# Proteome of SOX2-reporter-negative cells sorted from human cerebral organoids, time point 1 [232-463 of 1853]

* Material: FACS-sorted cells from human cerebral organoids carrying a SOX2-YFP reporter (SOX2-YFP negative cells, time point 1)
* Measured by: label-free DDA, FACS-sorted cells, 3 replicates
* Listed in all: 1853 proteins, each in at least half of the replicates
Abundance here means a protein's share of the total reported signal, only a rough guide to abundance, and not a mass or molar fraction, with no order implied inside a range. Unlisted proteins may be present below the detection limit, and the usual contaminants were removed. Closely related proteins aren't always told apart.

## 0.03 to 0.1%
ABCD3 (ATP-binding cassette sub-family D member 3); ACAT2 (Acetyl-CoA acetyltransferase, cytosolic); ACO2 (Aconitate hydratase, mitochondrial); ACTN1 (Alpha-actinin-1); ACTR1A (Alpha-centractin); ADH5 (Alcohol dehydrogenase class-3); AHNAK (Neuroblast differentiation-associated protein AHNAK); AK2 (Adenylate kinase 2, mitochondrial); ALDH7A1 (Alpha-aminoadipic semialdehyde dehydrogenase); ALDOC (Fructose-bisphosphate aldolase C); ALYREF (THO complex subunit 4); ANP32B (Acidic leucine-rich nuclear phosphoprotein 32 family member B); ARHGDIA (Rho GDP-dissociation inhibitor 1); ATIC (Bifunctional purine biosynthesis protein ATIC); ATP5F1C (ATP synthase F(1) complex subunit gamma, mitochondrial); ATP5PO (ATP synthase peripheral stalk subunit OSCP, mitochondrial); BCLAF1 (Bcl-2-associated transcription factor 1); CALD1 (Caldesmon 1); CANX (Calnexin); CAPZA1 (F-actin-capping protein subunit alpha-1); CBX1 (Chromobox protein homolog 1); CBX3 (Chromobox protein homolog 3); CBX5 (Chromobox protein homolog 5); CCAR2 (Cell cycle and apoptosis regulator protein 2); CCT7 (T-complex protein 1 subunit eta); CHD4 (Chromodomain-helicase-DNA-binding protein 4).
CIRBP (Cold-inducible RNA-binding protein); CNN3 (Calponin-3); COTL1 (Coactosin-like protein); CSE1L (Exportin-2); CSTB (Cystatin-B); CTSD (Cathepsin D); DDB1 (DNA damage-binding protein 1); DDOST (Dolichyl-diphosphooligosaccharide--protein glycosyltransferase 48 kDa subunit); DDX3X (ATP-dependent RNA helicase DDX3X); DDX5 (Probable ATP-dependent RNA helicase DDX5); DECR1 (2,4-dienoyl-CoA reductase [(3E)-enoyl-CoA-producing], mitochondrial); DHX15 (ATP-dependent RNA helicase DHX15); DLD (Dihydrolipoyl dehydrogenase, mitochondrial); DPYSL3 (Dihydropyrimidinase-related protein 3); DPYSL5 (Dihydropyrimidinase-related protein 5); DYNLL1 (Dynein light chain 1, cytoplasmic); EEF1D (Elongation factor 1-delta); EFTUD2 (116 kDa U5 small nuclear ribonucleoprotein component); EIF5A/EIF5AL1/EIF5A2 (Eukaryotic translation initiation factor 5A-1); ERH (Enhancer of rudimentary homolog); ESD (S-formylglutathione hydrolase); FABP5 (Fatty acid-binding protein 5); FKBP10 (Peptidyl-prolyl cis-trans isomerase FKBP10); FKBP4 (Peptidyl-prolyl cis-trans isomerase FKBP4); FUS (RNA-binding protein FUS); GGH (Gamma-glutamyl hydrolase).
GLO1 (Lactoylglutathione lyase); GLUD1/GLUD2 (Glutamate dehydrogenase 1, mitochondrial); GNAI2 (Guanine nucleotide-binding protein G(i) subunit alpha-2); GNB1 (Guanine nucleotide-binding protein G(I)/G(S)/G(T) subunit beta-1); GNB2 (Guanine nucleotide-binding protein G(I)/G(S)/G(T) subunit beta-2); GOT2 (Aspartate aminotransferase, mitochondrial); H1-10 (Histone H1.10); H2AC21 (Histone H2A type 2-B); HADH (Hydroxyacyl-coenzyme A dehydrogenase, mitochondrial); HADHA (Trifunctional enzyme subunit alpha, mitochondrial); HDGF (Hepatoma-derived growth factor); HMGB3 (High mobility group protein B3); HNRNPDL (Heterogeneous nuclear ribonucleoprotein D-like); HNRNPF (Heterogeneous nuclear ribonucleoprotein F); HNRNPUL2 (Heterogeneous nuclear ribonucleoprotein U-like protein 2); HSD17B10 (3-hydroxyacyl-CoA dehydrogenase type-2); HSD17B4 (Peroxisomal multifunctional enzyme type 2); HSPA4 (Heat shock 70 kDa protein 4); HSPA6/HSPA7 (Heat shock 70 kDa protein 6); HYOU1 (Hypoxia up-regulated protein 1); IDH1 (Isocitrate dehydrogenase [NADP] cytoplasmic); IGF2BP2 (Insulin-like growth factor 2 mRNA-binding protein 2); IGF2BP3 (Insulin-like growth factor 2 mRNA-binding protein 3); ISYNA1 (Inositol-3-phosphate synthase 1); KHDRBS1 (KH domain-containing, RNA-binding, signal transduction-associated protein 1); KIF5B (Kinesin-1 heavy chain).
KPNB1 (Importin subunit beta-1); MACROH2A2 (Core histone macro-H2A.2); MAGOHB (Protein mago nashi homolog 2); MAPRE1 (Microtubule-associated protein RP/EB family member 1); MCM2 (DNA replication licensing factor MCM2); MCM6 (DNA replication licensing factor MCM6); MCM7 (DNA replication licensing factor MCM7); MDH1 (Malate dehydrogenase, cytoplasmic); MTHFD1 (C-1-tetrahydrofolate synthase, cytoplasmic); MTPN (Myotrophin); NACA (Nascent polypeptide-associated complex subunit alpha); NAP1L4 (Nucleosome assembly protein 1-like 4); NEDD8 (Ubiquitin-like protein NEDD8); NIPSNAP1 (Protein NipSnap homolog 1); NPEPPS (Puromycin-sensitive aminopeptidase); OTUB1 (Ubiquitin thioesterase OTUB1); P4HA1 (Prolyl 4-hydroxylase subunit alpha-1); PA2G4 (Proliferation-associated protein 2G4); PCBP2 (Poly(rC) binding protein 2); PLIN3 (Perilipin-3); PPP1CB (Serine/threonine-protein phosphatase PP1-beta catalytic subunit); PPP2R1A (Serine/threonine-protein phosphatase 2A 65 kDa regulatory subunit A alpha isoform); PRDX4 (Peroxiredoxin-4); PRDX5 (Peroxiredoxin-5, mitochondrial); PRPF8 (Pre-mRNA-processing-splicing factor 8); PSAP (Prosaposin).
PSAT1 (Phosphoserine aminotransferase); PSMA1 (Proteasome subunit alpha type-1); PSMA3 (Proteasome subunit alpha type-3); PSMA5 (Proteasome subunit alpha type-5); PSMA6 (Proteasome subunit alpha type-6); PSMA7 (Proteasome subunit alpha type-7); PSMD11 (26S proteasome non-ATPase regulatory subunit 11); PTGES3 (Prostaglandin E synthase 3); PTMS (Parathymosin); PUF60 (Poly(U)-binding-splicing factor PUF60); Q6ZTK2 (Putative uncharacterized protein LOC400499); RAB11B/RAB11A (Ras-related protein Rab-11B); RAB1A (Ras-related protein Rab-1A); RAB2A (Ras-related protein Rab-2A); RAB7A (Ras-related protein Rab-7a); RALY (RNA-binding protein Raly); RANBP1 (Ran-specific GTPase-activating protein); RBM14 (RNA-binding protein 14); RCC2 (Protein RCC2); RCN1 (Reticulocalbin-1); RPL11 (Large ribosomal subunit protein uL5); RPL12 (Large ribosomal subunit protein uL11); RPL13 (Large ribosomal subunit protein eL13); RPL15 (Large ribosomal subunit protein eL15); RPL22 (Large ribosomal subunit protein eL22); RPL27 (Large ribosomal subunit protein eL27).
RPL3 (Large ribosomal subunit protein uL3); RPL30 (Large ribosomal subunit protein eL30); RPL31 (Large ribosomal subunit protein eL31); RPL38 (Large ribosomal subunit protein eL38); RPL5 (Large ribosomal subunit protein uL18); RPL6 (Large ribosomal subunit protein eL6); RPL7 (Large ribosomal subunit protein uL30); RPL7A (Large ribosomal subunit protein eL8); RPL9 (Large ribosomal subunit protein uL6); RPS11 (Small ribosomal subunit protein uS17); RPS12 (Small ribosomal subunit protein eS12); RPS13 (Small ribosomal subunit protein uS15); RPS15A (Small ribosomal subunit protein uS8); RPS16 (Small ribosomal subunit protein uS9); RPS17 (Small ribosomal subunit protein eS17); RPS18 (Small ribosomal subunit protein uS13); RPS19 (Small ribosomal subunit protein eS19); RPS2 (Small ribosomal subunit protein uS5); RPS20 (Small ribosomal subunit protein uS10); RPS21 (Small ribosomal subunit protein eS21); RPS24 (Small ribosomal subunit protein eS24); RPS25 (Small ribosomal subunit protein eS25); RPS28 (Small ribosomal subunit protein eS28); RPS4X (Small ribosomal subunit protein eS4, X isoform); RPS5 (Small ribosomal subunit protein uS7); RTRAF (RNA transcription, translation and transport factor protein).
RUVBL1 (RuvB-like 1); RUVBL2 (RuvB-like 2); SF3A1 (Splicing factor 3A subunit 1); SF3B1 (Splicing factor 3B subunit 1); SF3B2 (Splicing factor 3B subunit 2); SHMT2 (Serine hydroxymethyltransferase, mitochondrial); SLC25A3 (Solute carrier family 25 member 3); SMC4 (Structural maintenance of chromosomes protein 4); SNRPD2 (Small nuclear ribonucleoprotein Sm D2); SNRPE (Small nuclear ribonucleoprotein E); SNRPG/SNRPGP15 (Small nuclear ribonucleoprotein G); SNRPN/SNRPB (Small nuclear ribonucleoprotein-associated protein N); SRSF10 (Serine/arginine-rich splicing factor 10); SRSF2 (Serine/arginine-rich splicing factor 2); SRSF9 (Serine/arginine-rich splicing factor 9); ST13/ST13P5/ST13P4 (Hsc70-interacting protein); SUPT16H (FACT complex subunit SPT16); TALDO1 (Transaldolase); TARDBP (TAR DNA-binding protein 43); TLN1 (Talin-1); TMSB15B/TMSB15A (Thymosin beta-15B); TOP2B (DNA topoisomerase 2-beta); TPM1 (Tropomyosin alpha-1 chain); TPR (Nucleoprotein TPR); TPT1 (Translationally-controlled tumor protein); TUBB8 (Tubulin beta-8 chain).
TUFM (Elongation factor Tu, mitochondrial); TXN (Thioredoxin); TXNDC5 (Thioredoxin domain-containing protein 5); U2AF2 (Splicing factor U2AF 65 kDa subunit); UBE2N (Ubiquitin-conjugating enzyme E2 N); UGDH (UDP-glucose 6-dehydrogenase); USP5 (Ubiquitin carboxyl-terminal hydrolase 5); VCL (Vinculin); WDR1 (WD repeat-containing protein 1); XPO1 (Exportin-1); YWHAG (14-3-3 protein gamma).

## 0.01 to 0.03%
AHCY (Adenosylhomocysteinase); AKR1B1 (Aldo-keto reductase family 1 member B1); ALDH2 (Aldehyde dehydrogenase, mitochondrial); CNN2 (Calponin-2); COX6B1 (Cytochrome c oxidase subunit 6B1); CTSC (Dipeptidyl peptidase 1); DBI (Acyl-CoA-binding protein); ECHS1 (Enoyl-CoA hydratase, mitochondrial); EIF4A3 (Eukaryotic initiation factor 4A-III); ENO2 (Gamma-enolase); ERP29 (Endoplasmic reticulum resident protein 29); FKBP3 (Peptidyl-prolyl cis-trans isomerase FKBP3); G3BP1 (Ras GTPase-activating protein-binding protein 1); GMPS (GMP synthase [glutamine-hydrolyzing]); GSTM1/GSTM4 (Glutathione S-transferase Mu 1); HSP90AB2P (Putative heat shock protein HSP 90-beta 2); OLA1 (Obg-like ATPase 1); PABPN1 (Polyadenylate-binding protein 2); PSIP1 (PC4 and SFRS1-interacting protein); PSMA4 (Proteasome subunit alpha type-4); PSMC4 (26S proteasome regulatory subunit 6B); PSME1 (Proteasome activator complex subunit 1); PSPC1 (Paraspeckle component 1); RBP1 (Retinol-binding protein 1); RPL14 (Large ribosomal subunit protein eL14); RPL17 (Large ribosomal subunit protein uL22); RPL23A (Large ribosomal subunit protein uL23).
RPL27A (Large ribosomal subunit protein uL15); RPL8 (Large ribosomal subunit protein uL2); RPS26/RPS26P11 (Small ribosomal subunit protein eS26); RTCB (RNA-splicing ligase RtcB homolog); SARNP (SAP domain-containing ribonucleoprotein); SH3BGRL (Adapter SH3BGRL); SNRPA1 (U2 small nuclear ribonucleoprotein A'); SUB1 (Activated RNA polymerase II transcriptional coactivator p15); SUMO2/SUMO4/SUMO3 (Small ubiquitin-related modifier 2); UGGT1 (UDP-glucose:glycoprotein glucosyltransferase 1); VDAC3 (Non-selective voltage-gated ion channel VDAC3); YWHAH (14-3-3 protein eta).